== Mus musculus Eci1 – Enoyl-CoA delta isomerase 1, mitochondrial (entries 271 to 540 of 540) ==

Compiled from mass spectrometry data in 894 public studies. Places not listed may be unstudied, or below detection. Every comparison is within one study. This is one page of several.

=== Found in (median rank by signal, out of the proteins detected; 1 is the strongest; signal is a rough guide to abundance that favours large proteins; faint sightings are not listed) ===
* granulosa cells — rank 1200 of 3200 (1 study)
* activated T cells — rank 980 of 2300 (1 study)
* NSC-34 cells — rank 1700 of 6300 (1 study)
* liver endothelial cells — rank 1300 of 4100 (1 study)
* T cells — rank 1500 of 5100 (4 studies, 690 to 1900)
* cytotoxic T cells — rank 1700 of 6600 (5 studies, 1400 to 2000)
* induced regulatory T cells — rank 1300 of 3800 (1 study)
* macrophages — rank 1600 of 5500 (2 studies, 910 to 2200)
* hippocampal neurons — rank 1800 of 7300 (2 studies, 1600 to 2000)
* colonic mucus — rank 830 of 1500 (1 study)
* LSK hematopoietic stem and progenitor cells — rank 830 of 1500 (1 study)
* nucleus accumbens — rank 890 of 1700 (4 studies, 540 to 910)
* dentate gyrus — rank 1300 of 3800 (2 studies, 1300 to 1400)
* medial forebrain bundle — rank 840 of 1500 (1 study)
* Hoxb8-FL cells — rank 1100 of 2600 (1 study)
* prefrontal cortex — rank 1600 of 5600 (4 studies, 880 to 2000)
* B16 cells — rank 1700 of 5600 (1 study)
* embryonic cerebral cortex — rank 1700 of 6200 (2 studies, 1300 to 2200)
* naive CD8+ T cells — rank 1500 of 4700 (2 studies, 1300 to 1800)
* Th17 cells — rank 1500 of 4600 (2 studies, 1300 to 1800)
* bone marrow-derived dendritic cells — rank 1200 of 2900 (2 studies, 1100 to 1300)
* RAW264.7 cells (Mus musculus with Streptococcus suis) — rank 1200 of 2800 (1 study)
* embryo — rank 1700 of 5400 (2 studies, 1100 to 2300)
* cortical neurons — rank 1700 of 5500 (7 studies, 1200 to 5300)
* naive CD4+ T cells — rank 1400 of 3500 (2 studies, 930 to 1800)
* mini-oocytes — rank 1800 of 6000 (1 study)
* bone marrow-derived macrophages — rank 1600 of 5100 (11 studies, middle half 1200 to 2400)
* NCU10K cells — rank 1400 of 3600 (1 study)
* ear dermis — rank 1000 of 2000 (1 study)
* CLU177 cells — rank 1500 of 4100 (1 study)
* embryonic stem cells — rank 1600 of 5000 (25 studies, middle half 1500 to 2100)
* muscle stem cells — rank 1800 of 5900 (2 studies, 640 to 3000)
* medial prefrontal cortex — rank 1200 of 2400 (1 study)
* urine — rank 1100 of 2000 (1 study)
* bone marrow-derived dendritic cells (Mus musculus with Murine coronavirus) — rank 1200 of 2600 (1 study)
* splenic CD4+ T cells — rank 990 of 1700 (1 study)
* hippocampal slice culture — rank 1000 of 1800 (1 study)
* cecal submucosal edema — rank 1100 of 2100 (1 study)
* dentate gyrus granule cell layer — rank 1500 of 3700 (1 study)
* cerebrospinal fluid — rank 1100 of 1800 (1 study)
* spermatogonia — rank 1900 of 5900 (2 studies, 1100 to 2800)
* bone marrow neutrophils — rank 1600 of 4000 (3 studies, 1200 to 2200)
* lineage-negative bone marrow cells — rank 1600 of 4000 (1 study)
* skin — rank 1300 of 2600 (4 studies, 920 to 1700)
* brainstem — rank 1500 of 3300 (1 study)
* pericytes — rank 1900 of 5000 (1 study)
* T-cell blasts — rank 1700 of 4100 (1 study)
* hippocampal CA pyramidal cell layer — rank 1600 of 3800 (1 study)
* cortical astrocytes — rank 2200 of 6500 (1 study)
* bone marrow pro/pre-B cells — rank 1800 of 4200 (1 study)
* cardiac endothelial cells — rank 1300 of 2100 (1 study)
* reticulocytes — rank 1200 of 1900 (1 study)
* tail tendon — rank 1300 of 2300 (1 study)
* cortico-hippocampal neurons — rank 1700 of 3800 (1 study)
* MPC3 cells — rank 1400 of 2500 (1 study)
* lung tumor-derived cells — rank 1200 of 1800 (1 study)
* neural stem cells — rank 1900 of 4000 (3 studies, 690 to 2000)
* motor cortex — rank 1400 of 2100 (1 study)
* N9 microglia — rank 2400 of 6300 (1 study)
* mast cells — rank 2500 of 6600 (1 study)
* pancreatic ductal adenocarcinoma xenograft (Homo sapiens with Mus musculus) — rank 1700 of 2800 (1 study)
* lens fiber cells — rank 1600 of 2300 (1 study)
* saliva — rank 1700 of 2700 (1 study)
* head — rank 2800 of 5800 (1 study)
* tenocytes — rank 3000 of 6200 (1 study)
* primary neurons — rank 3600 of 9200 (1 study)
* blood myeloid cells — rank 3000 of 6000 (1 study)
* nucleus pulposus — rank 2500 of 4300 (1 study)
* neocortex — rank 2900 of 5100 (1 study)
* E0771 cells — rank 3200 of 6000 (1 study)
* activated CD4+ T cells — rank 2800 of 4400 (1 study)
* retinal progenitor cells — rank 3300 of 4700 (1 study)
* hippocampal graft (Homo sapiens with Mus musculus) — rank 4600 of 7600 (1 study)

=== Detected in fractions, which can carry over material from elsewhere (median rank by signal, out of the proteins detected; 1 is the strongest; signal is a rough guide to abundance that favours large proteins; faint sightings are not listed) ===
* brown adipocytes, mitochondria — rank 60 of 3200 (1 study)
* liver, extracellular vesicles — rank 52 of 1400 (1 study)
* kidney, nuclear extract — rank 130 of 7200 (1 study)
* brown adipose tissue, mitochondria — rank 51 of 1100 (7 studies, 42 to 92)
* liver, membranes — rank 98 of 3500 (1 study)
* liver, nuclear extract — rank 150 of 6500 (1 study)
* liver, cytoplasm — rank 150 of 6600 (1 study)
* primary hepatocytes, insoluble fraction — rank 100 of 2200 (1 study)
* gonadal white adipocytes, culture medium — rank 180 of 6900 (1 study)
* heart, mitochondria — rank 68 of 890 (16 studies, middle half 50 to 93)
* liver, mitochondria — rank 100 of 1600 (9 studies, middle half 69 to 160)
* skeletal muscle, mitochondria — rank 88 of 800 (2 studies, 85 to 92)
* heart, membranes — rank 190 of 3800 (2 studies, 140 to 240)
* brain microvessels, microvascular fragments — rank 310 of 9100 (1 study)
* primary hepatocytes, culture medium — rank 180 of 2900 (1 study)
* kidney tubular epithelial cells, mitochondria — rank 140 of 1400 (1 study)
* brain and spinal cord, myelin — rank 260 of 4400 (1 study)
* skeletal muscle, cytosol — rank 150 of 1500 (1 study)
* lung, nuclear extract — rank 360 of 7400 (1 study)
* skeletal muscle, soluble fraction — rank 240 of 3100 (1 study)
* bone marrow, membranes — rank 420 of 8500 (1 study)
* kidney, mitochondria — rank 160 of 1100 (2 studies, 140 to 180)
* intestinal organoids, mitochondria — rank 280 of 2700 (1 study)
* gastrocnemius muscle, soluble fraction — rank 390 of 4300 (1 study)
* small intestinal epithelial cells, membranes — rank 490 of 6400 (1 study)
* kidney, extracted fraction — rank 310 of 2300 (1 study)
* hepatic stellate cells, membranes — rank 400 of 3900 (1 study)
* lung, soluble fraction — rank 310 of 1900 (1 study)
* heart, decellularized extracellular matrix — rank 400 of 2600 (1 study)
* brain, mitochondria — rank 380 of 2400 (3 studies, 340 to 400)
* striatum, synaptic mitochondria — rank 250 of 1000 (1 study)
* retina photoreceptor segments, photoreceptor segments — rank 460 of 3000 (1 study)
* tail tendon, soluble fraction — rank 440 of 2600 (1 study)
* skeletal muscle, myofibrillar fraction — rank 280 of 1100 (1 study)
* cerebellum, synaptic membranes — rank 510 of 3000 (1 study)
* splenic dendritic cells, intracellular compartment — rank 350 of 1500 (1 study)
* lung, insoluble fraction — rank 440 of 2000 (1 study)
* cortical cultures, culture medium — rank 530 of 2500 (1 study)
* hepatocytes, culture medium — rank 400 of 1400 (1 study)
* striatum, synaptosomes — rank 980 of 7800 (1 study)
* embryonic fibroblasts, membranes — rank 680 of 3700 (1 study)
* cortical cultures, culture medium (Mus musculus with Human alphaherpesvirus 1) — rank 570 of 2600 (1 study)
* striatum, synaptic membranes — rank 650 of 3000 (1 study)
* prefrontal cortex, synaptic membranes — rank 670 of 3100 (1 study)
* hippocampus, synaptosomes — rank 780 of 3900 (6 studies, 530 to 1300)
* induced regulatory T cells, cell surface — rank 620 of 2400 (1 study)
* liver, nucleus — rank 670 of 2800 (1 study)
* cerebral cortex, synaptosomes — rank 1000 of 6400 (2 studies, 780 to 1300)
* hippocampus, synaptic membranes — rank 720 of 2900 (1 study)
* synaptosomes — rank 750 of 3000 (1 study)
* iKras PDAC cells, OOPS organic phase — rank 710 of 2600 (1 study)
* retina, membranes — rank 940 of 4200 (1 study)
* cerebral cortex, synaptoneurosomes — rank 1100 of 5500 (2 studies, 560 to 1600)
* heart left ventricle, soluble fraction — rank 940 of 3800 (1 study)
* brain, synaptic vesicles — rank 860 of 3100 (1 study)
* embryonic stem cells, nucleus — rank 1000 of 4200 (1 study)
* stem cells, chromatin — rank 1100 of 4600 (1 study)
* brain, synaptoneurosomes — rank 1100 of 4300 (1 study)
* inferior colliculus, synaptosome-enriched P2 fraction — rank 1200 of 4700 (1 study)
* pancreas, soluble fraction — rank 1100 of 4000 (1 study)
* C2C12 cells, cytoplasm — rank 1600 of 6900 (1 study)
* hippocampus, cytosol — rank 1800 of 7800 (1 study)

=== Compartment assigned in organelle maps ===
* mitochondrion — cortical neurons, primary neurons, kidney, liver, tibialis anterior muscle, E14TG2a cells, RAW264.7 cells

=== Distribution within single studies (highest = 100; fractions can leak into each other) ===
* brown adipose tissue mitochondria 100, heart mitochondria 87, liver mitochondria 41, kidney mitochondria 26
* right ventricle 100, left ventricle 92, left atrium 27, right atrium 24
* heart 100, liver 60, skeletal muscle 45, kidney 44, down to cerebellum 30
* liver 100, kidney 57, brain 39
* kidney 100, lung 51, spleen 7, thymus 1
* microglia 100, cultured microglia 99, BV-2 cells 50
* liver 100, kidney 62, brain 24
* heart 100, skeletal muscle 17, kidney 11, gonadal adipose tissue 11, down to spleen 2
* sciatic nerve 100, dorsal spinal cord 73, dorsal root ganglion 44, paw skin 25
* fractions of 4T1 cells: motile vesicles 100, blebbisomes 62, 2800 g pellet 46, large extracellular vesicles 9, down to small extracellular vesicles 1

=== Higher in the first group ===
* secreted proteins in concentrated culture supernatant of mouse 9091 pancreatic cancer cells; trametinib plus nintedanib (7 days) vs untreated: 2.2× (n=3)
* aorta segments of adult male Ldlr-/- mice; angiotensin II infusion vs saline: 1.6× (n=48)
* mouse Ba/F3 cells expressing FLT3-ITD with the insertion in the juxtamembrane domain; quizartinib (24 h) vs untreated: 1.7× (n=4)
* mouse Ba/F3 cells expressing FLT3-ITD with the insertion in the tyrosine kinase domain; quizartinib (24 h) vs untreated: 1.5× (n=4)
* biceps femoris muscle of young mice; voluntary wheel running vs sedentary, male mice at ZT4: 1.7× (n=3)
* biceps femoris muscle of young mice; voluntary wheel running vs sedentary, female mice at ZT4: 1.7× (n=3)
* biceps femoris muscle of young mice; voluntary wheel running vs sedentary, female mice at ZT16: 1.7× (n=3)
* brain of C57BL/6J mice; 4 weeks vs 1 week of age: 2.2× (n=9)
* brown adipose tissue of mice; 12 weeks high-fat diet vs chow diet, in wild type: 1.4× (n=4)
* primary CD4+ T cells from mice transduced with an empty vector; CD3/CD28 activation for 48 h vs non-stimulated, empty vector: 1.5× (n=4)
* mouse embryonic fibroblasts and early iPSC colonies during reprogramming with Yamanaka factors; CYLD-deficient vs wild-type, day 3 of reprogramming: 1.7× (n=3)
* 46C mouse embryonic stem cells; 2i + LIF medium vs serum + LIF medium: 1.5× (n=2)
* gastrocnemius muscle of adult male mice; COX10 knockout vs wild type: 2.6× (n=3)
* mouse embryonic stem cell-derived gastruloids; 72 h vs 0 h: 1.6× (n=3)
* hearts of C57BL/6J mice; Ant1 knockout vs wild type: 1.6× (n=3)
* mouse HL-1 cardiomyocyte cells; hypoxia (10% O2) 48 h vs normoxia: 1.8× (n=3)
* laser-microdissected crypts of the ileum of adult C57BL mice; alcohol-containing diet vs pair-fed control diet: 3.3× (n=7)
* mini-gut organoids grown from mouse Lgr5+ intestinal stem cells in Matrigel; differentiated enterocyte-like state (Wnt inhibition with IWP-2) vs crypt-like state (Wnt stimulation with CHIR99021): 2.2× (n=3)
* mini-gut organoids grown in Matrigel from mouse Lgr5+ intestinal stem cells; differentiated (Wnt inhibition, IWP-2) vs crypt-like (Wnt stimulation, CHIR99021): 2.2× (n=3)
* kidney of C57BL/6J mice; 4 weeks vs 1 week of age: 2.5× (n=10)
* liver of mice; Coasy ASO vs control ASO, both on CDAHFD: 1.5× (n=6)
* liver of male C57BL/6 mice; NPLC0393 vs no NPLC0393, both with CCl4: 1.6× (n=3)
* liver tissue of adult male C57BL/6N mice on a chow diet; IMT vs vehicle, both on a chow diet: 1.7× (n=3)
* liver tissue of adult male C57BL/6N mice on a high-fat diet; IMT vs vehicle, both on a high-fat diet: 2× (n=3)
* ultrapure mitochondria isolated from liver of adult male C57BL/6N mice on a chow diet; IMT vs vehicle, both on a chow diet: 1.5× (n=3)
* ultrapure mitochondria isolated from liver of adult male C57BL/6N mice on a high-fat diet; IMT vs vehicle, both on a high-fat diet: 1.7× (n=3)
* liver of female Lal-/- (lysosomal acid lipase-deficient) mice; lanifibranor (30 mg/kg, 21 days) vs vehicle: 2.8× (n=4)
* mouse lung tumor-derived cells expressing Eml4-Alk variant 3; lorlatinib vs DMSO: 2.1× (n=4)
* subcutaneous white adipose tissue of male C57BL/6J mice; cold (5 °C) vs thermoneutral (30 °C), 3 weeks: 3.4× (n=5)
* superior mesenteric artery of 14-week-old mice; smooth muscle-specific LRP1 knockout vs wild type: 1.5× (n=4)
* testis of 11-month-old male mice; human aromatase overexpression (AROM+) vs wild type: 1.9× (n=3)
* testes of adult mice; Mov10l1 conditional knockout vs littermate control: 1.6× (n=5)
* triceps muscle of mice; exercise training vs sedentary: 1.6× (n=5)
* white adipose tissue of mice; 5% protein vs 20% protein diet, both high-carbohydrate, wild type: 2.4× (n=4)

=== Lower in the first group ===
* conditioned medium of lethally irradiated mouse 3T3-J2 fibroblast feeder cells; low-quality vs standard-quality feeder layer, medium at 16 h: 2.5× (n=3)
* 3T3-L1 adipocytes differentiated in culture; Lactobacillus reuteri lysate vs untreated, day 8 of differentiation: 1.7× (n=4)
* primary B cells from mouse lymph nodes, activated in culture; LPS + IL-4 stimulation vs naive: 2.2× (n=3)
* B cells purified from lymph nodes of adult C57BL/6 mice; anti-CD40 + IL-4 (40 h) vs naive: 2.5× (n=3)
* B cells purified from lymph nodes of adult C57BL/6 mice; anti-IgM (40 h) vs naive: 2× (n=3)
* B cells purified from lymph nodes of adult C57BL/6 mice; anti-IgM + anti-CD40 (40 h) vs naive: 2× (n=3)
* B cells purified from lymph nodes of adult C57BL/6 mice; anti-IgM + anti-CD40 + IL-4 (40 h) vs naive: 2.6× (n=3)
* B cells purified from lymph nodes of adult C57BL/6 mice; anti-IgM + IL-4 (40 h) vs naive: 2.8× (n=3)
* sorted CD45-intermediate B220-intermediate IgM-negative pro- and pre-B cell precursors from bone marrow of mice; leukemia with heterozygous mutant IL7R vs control pro/pre-B cells: 2.3× (n=3)
* myelin purified from brains of mice; Fa2h knockout vs wild type, at 13 months of age: 2× (n=3)
* crude mitochondrial fraction from brown adipose tissue of adult mice; cold (6 °C) for 7 days vs thermoneutrality (30 °C): 1.8× (n=3)
* naive CD4 T cells sorted from lymph nodes of mice; Cct8 knockout vs wild type, resting: 4× (n=3)
* CD8+ T cells from wild-type mice; CD3/CD28 stimulation for 48 h vs not stimulated, Foxk1 knockout: 2.1× (n=4)
* cochleae of male BALB/c mice vs cochleae of adult male BALB/c mice; neonatal vs normal-hearing adult: 2.6× (n=3)
* EpCAM+ colonic epithelial cells sorted from distal colon of C57BL/6 mice; wild-type C. rodentium-attached cells (6 dpi) vs uninfected: 1.8× (n=3)
* EpCAM+ colonic epithelial cells sorted from distal colon of C57BL/6 mice; CRM12 C. rodentium-attached cells (6 dpi) vs uninfected: 1.6× (n=3)
* in vitro activated cytotoxic T lymphocytes from mouse, maintained in IL-2; Usp30 knockout vs wild type, IL-2 maintained: 2.7× (n=4)
* in vitro activated cytotoxic T lymphocytes from mouse, maintained in IL-2; Usp30 knockout vs wild type, both restimulated with anti-CD3 for 4.5 h: 2.7× (n=4)
* in vitro activated cytotoxic T lymphocytes from mouse, maintained in IL-2; Usp30 knockout vs wild type, both restimulated with anti-CD3 for 4.5 h plus cycloheximide: 3× (n=4)
* epididymal visceral white adipose tissue of mice; 8 weeks high-fat diet vs 8 weeks regular chow: 2.3× (n=5)
* epididymal visceral white adipose tissue of mice; 4 weeks high-fat diet then 4 weeks chow vs 8 weeks regular chow: 2.2× (n=5)
* medium conditioned for 24 h by gonadal white adipose tissue adipocytes from high-fat-diet-fed mice; medium from Atg7 knockout adipocytes vs medium from wild type adipocytes, both on high-fat diet: 1.9× (n=4)
* heart tissue of mice; heterozygous Chchd10 mutant knock-in vs wild type: 1.8× (n=4)
* NP-40 soluble fraction of left ventricles of 14-17 week old mice; Rbm20 R636Q knock-in vs wild type: 1.3× (n=6)
* immortalized bone-marrow-derived macrophages from mice; Pam3CSK4 (100 ng/mL, 6 h) vs untreated: 3.3× (n=3)
* immortalized bone-marrow-derived macrophages from mice; extracellular Kdo2-lipid A (1 ng/mL, 24 h) vs untreated: 1.5× (n=3)
* immortalized bone-marrow-derived macrophages from mice; Pam3CSK4 priming then transfected Kdo2-lipid A vs untreated: 2× (n=3)
* immortalized bone-marrow-derived macrophages from mice; Pam3CSK4 priming then transfected lipid IVa vs untreated: 4.6× (n=3)
* immortalized mouse macrophages (wild type); LPS (24 h) vs untreated: 1.6× (n=3)
* immortalized mouse macrophages with CRISPR MARCKS knockout; LPS (24 h) vs untreated, in MARCKS knockout cells: 1.6× (n=3)
* inguinal white adipose tissue of adult male C57BL/6J mice; high-fat diet-induced obesity vs chow-fed control: 2.6× (n=5)
* intestinal epithelial cells isolated from the colon of mice; wild-type Citrobacter rodentium infection vs uninfected: 1.3× (n=2)
* kidney of adult mice; unilateral ureteral obstruction vs sham operation: 3.8× (n=5)
* mitochondria isolated from liver of adult C3H/HeJ mice; DEN-induced tumor vs nontumor tissue of DEN-treated mice: 1.5× (n=9)
* liver of C57BL/6N-background mice; Apc/Smad4 intestinal cancer cachexia vs wild-type littermates, females: 1.6× (n=2)
* liver of C57BL/6N-background mice; Apc/Smad4 intestinal cancer cachexia vs wild-type littermates, males: 1.7× (n=2)
* liver of BALB/c nude mice; SEKI melanoma xenograft cachexia vs tumour-free controls, females: 1.5× (n=2)
* liver of BALB/c nude mice; SEKI melanoma xenograft cachexia vs tumour-free controls, males: 1.3× (n=2)
* liver of 1-year-old mice; Fbxl4 knockout vs wild type: 1.6× (n=3)
* liver of male C57BL/6 mice; CCl4 vs olive oil control: 1.6× (n=3)
* liver of adult C57BL/6 mice; NRF1 knockout vs control: 1.6× (n=12)
* livers of adult female mice after 24 h fasting; hepatocyte Tsc1 knockout vs wild type: 1.4× (n=4)
* livers of adult female mice after 24 h fasting; hepatocyte Tsc1 knockout with RagA GTP vs wild type: 2.4× (n=4)
* cytoplasmic fraction of livers from 3-month-old C57BL/6 mice; hepatocyte-specific Atg7 knockout vs control: 1.6×
* lung tissue of mice; bleomycin-induced fibrosis at day 28 vs healthy day 0: 1.6× (n=4)
* lung of adult C57BL/6J mice; bleomycin (21 days) vs PBS, in wild type: 1.4× (n=3)
* quiescent primary lung fibroblasts from mice, grown to confluence in culture; 32 °C vs 37 °C, both in 350 mOsm/l medium: 1.4× (n=2)
* mouse MBEC4 brain microvascular endothelial cells; low arginine vs normal arginine medium, both with GCN2iB: 1.7× (n=3)
* naive CD4+ T cells purified from spleens of mice; 24 h activation with anti-CD3/CD28 vs resting, young mice: 1.6× (n=3)
* right ventricle of mice; Pkp2 conditional knockout vs control: 1.6× (n=5)
* laser-microdissected type I fibers of soleus and tibialis anterior muscle from mice; homozygous R349P desmin knock-in vs wild type, type I fibers: 4.8× (n=3)
* laser-microdissected type IIa fibers of soleus and tibialis anterior muscle from mice; homozygous R349P desmin knock-in vs wild type, type IIa fibers: 2.1× (n=3)
* flow-sorted splenic CD4+ T cells from Plasmodium chabaudi-infected mice at day 6 of infection; activated (CD11a-positive) vs control (CD11a-negative) CD4+ T cells, in wild-type mice: 2.4× (n=3)
* flow-sorted splenic CD4+ T cells from Plasmodium chabaudi-infected mice at day 6 of infection; activated (CD11a-positive) vs control (CD11a-negative) CD4+ T cells, in P2rx7 knockout mice: 2.9× (n=3)

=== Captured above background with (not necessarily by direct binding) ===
* APEX2 proximity-labelling streptavidin pull-downs from mouse C2C12 myoblasts; Twinkle-APEX2 vs empty vector: quantified only in Twinkle-APEX2 (n=3)
* APEX2 proximity-labelling streptavidin pull-downs from mouse C2C12 myoblasts; Twinkle-K320E-APEX2 vs empty vector: quantified only in K320E-APEX2 (n=3)
* streptavidin pull-downs of biotin-tetrazine clicked proteins from mouse DC2.4 dendritic cells; 10 µM sterculic acid vs vehicle, no LPS: 2.3× (n=3)
* streptavidin pull-downs of biotin-tetrazine clicked proteins from mouse DC2.4 dendritic cells; 10 µM sterculic acid vs vehicle, both after 100 ng/mL LPS for 24 h: 2.8× (n=3)
* anti-FLAG pull-downs from Atg7 knockout mouse embryonic fibroblasts; ATG7(2) pull-down vs empty vector pull-down: 2.4× (n=3)
* streptavidin pull-downs of mitochondrial proximity-labeled proteins from dissociated kidney cells of healthy C57BL/6 mice; photocatalyst CAT-S labeling vs no-catalyst control: 5.9× (n=3)

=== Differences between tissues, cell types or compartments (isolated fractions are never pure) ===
* extracellular vesicles from mouse 4T1 breast cancer cells; MoVes vs small EVs: 180× higher (n=3)
* extracellular vesicles from mouse 4T1 breast cancer cells; MoVes vs large EVs: 9.2× higher (n=3)
* Mus musculus brain; MDVs vs parental mitochondria, PINK1 knockout: 3.8× lower (n=3)
* Mus musculus; brain capillary fraction vs whole brain lysate: 3.2× higher (n=4)
* Mus musculus; isolated brain endothelial cells vs full brain tissue: 2.7× higher (n=4)
* Mus musculus; GFP-positive interneurons vs GFP-negative cells, both from sham mice: 1.7× lower (n=6)
* Mus musculus; dorsal spinal cord vs dorsal root ganglia: 1.7× higher (n=6)
* FACS-sorted cells from mouse embryonic stem cell-derived gastruloids; BFP-positive vs reporter-negative cells: 2.2× higher (n=3)
* FACS-sorted cells from mouse embryonic stem cell-derived gastruloids; RFP-positive vs reporter-negative cells: 1.8× higher (n=3)
* Mus musculus; heart vs skeletal muscle: 2.1× higher (n=4)
* Mus musculus; kidney vs brain: 1.4× higher (n=2)
* Mus musculus; kidney vs brain: 2.6× higher (n=2)
* Mus musculus nuclear extract; kidney vs liver, ZT10: 1.8× lower (n=3)
* Mus musculus; abscess vs cortex, 4 days post infection: 2× lower (n=3)
* heart tissue of mice; left atrium vs left ventricle: 3.3× lower (n=3)
* Mus musculus mitochondria; liver vs heart: 2.1× lower (n=5)
* Mus musculus; liver vs kidney: 1.3× higher (n=4)
* Mus musculus; liver vs brain: 2.5× higher (n=2)
* Mus musculus liver; pericentric heterochromatin vs whole nuclei, liver: quantified only in liver nuclei (n=3)
* Mus musculus; liver vs brain: 4.2× higher (n=2)
* Mus musculus; lung vs kidney: 2.2× lower (n=3)
* Mus musculus nuclear extract; lung vs liver, ZT7: 1.6× lower (n=3)
* Mus musculus nuclear extract; lung vs liver, ZT10: 5.1× lower (n=3)
* mouse neural stem cells; nucleus vs whole cell input: 1.5× lower (n=4)
* Mus musculus; outer nuclear layer vs photoreceptor segments, in control mice: 13× lower (n=6)
* heart tissue of mice; right atrium vs right ventricle: 4.2× lower (n=3)
* Mus musculus; epithelial cell-enriched fraction vs whole jejunum tissue: 1.9× higher (n=9)
* Mus musculus T-cell blasts; exosomes vs parental cell lysate: 7.3× lower (n=3)
* Mus musculus; thymus vs spleen: 6.2× lower (n=3)